# CLB1 G2/mitotic-specific cyclin-1, Saccharomyces cerevisiae

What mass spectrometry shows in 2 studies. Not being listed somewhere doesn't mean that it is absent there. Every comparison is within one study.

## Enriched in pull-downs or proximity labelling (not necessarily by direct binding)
- Ama1-GFP pull-down vs Esp1-GFP pull-down, in anti-GFP pull-downs from meiotic Saccharomyces cerevisiae SK1 cells arrested at metaphase I (Cdc20 depleted) 8 h in sporulation medium: 12× (n=3)
- Ama1-GFP pull-down in spo13Δ cells vs Esp1-GFP pull-down, in anti-GFP pull-downs from meiotic Saccharomyces cerevisiae SK1 cells arrested at metaphase I (Cdc20 depleted) 8 h in sporulation medium: 9.6× (n=3)

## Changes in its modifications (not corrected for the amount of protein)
- S137 phosphorylation (P24868): nitrogen starvation vs exponential growth, wild type, in Saccharomyces cerevisiae wild-type cells grown in synthetic dextrose complete medium: 2.2× lower (n=6)
- S157 phosphorylation (P24868): nitrogen starvation vs exponential growth, wild type, in Saccharomyces cerevisiae wild-type cells grown in synthetic dextrose complete medium: 7.6× lower (n=6)
- S24 phosphorylation (P24868): nitrogen starvation vs exponential growth, wild type, in Saccharomyces cerevisiae wild-type cells grown in synthetic dextrose complete medium: 1.7× lower (n=6)
- S4 phosphorylation (P24868): nitrogen starvation vs exponential growth, wild type, in Saccharomyces cerevisiae wild-type cells grown in synthetic dextrose complete medium: 2.5× lower (n=6)